## yedI, Inner membrane protein YedI in Escherichia coli [P46125]

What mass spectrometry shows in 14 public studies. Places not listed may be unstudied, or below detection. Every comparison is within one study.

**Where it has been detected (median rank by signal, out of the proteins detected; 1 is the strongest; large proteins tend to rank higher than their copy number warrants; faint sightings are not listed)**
  cultured cells [rank 1300 of 2400 (8 studies, middle half 1200 to 1500)]
  biofilm [rank 1400 of 2400 (1 study)]
  cultured cells (Escherichia coli with Escherichia virus T7) [rank 1500 of 2700 (1 study)]

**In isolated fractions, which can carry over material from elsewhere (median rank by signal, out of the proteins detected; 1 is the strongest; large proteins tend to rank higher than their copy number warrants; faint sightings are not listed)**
  cultured cells, protein aggregates [rank 320 of 2400 (1 study)]
  cultured cells, membrane vesicles, gradient fraction 4 [rank 490 of 2000 (1 study)]
  cultured cells, membrane vesicles, gradient fraction 3 [rank 470 of 1600 (1 study)]
  cultured cells, membrane vesicles, gradient fraction 5 [rank 570 of 2000 (1 study)]

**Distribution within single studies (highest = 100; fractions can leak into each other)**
  fractions of cultured cells: membrane vesicles, gradient fraction 4 100, membrane vesicles, gradient fraction 3 89, membrane vesicles, gradient fraction 5 78, membrane vesicles, gradient fraction 2 73, down to membrane vesicles 33
  fractions of cultured cells: Tris/Triton X-100-soluble fraction 100

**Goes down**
  Escherichia coli K-12 MG1655 cultures | 5x rnpA49 amplification vs rnpA49 parent, both at 30 C | 1.6x (n=2)
  Escherichia coli BW25113 cells grown in M9 minimal medium | glucose plus casamino acids vs glucose only, argR deletion | quantified only in argR glucose (n=3)

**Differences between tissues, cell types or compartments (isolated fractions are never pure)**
  Escherichia coli K-12 MG1655 cells grown in LB to early stationary phase | Tris/Triton X-100-soluble fraction vs Tris-soluble fraction | quantified only in Triton-soluble (n=3)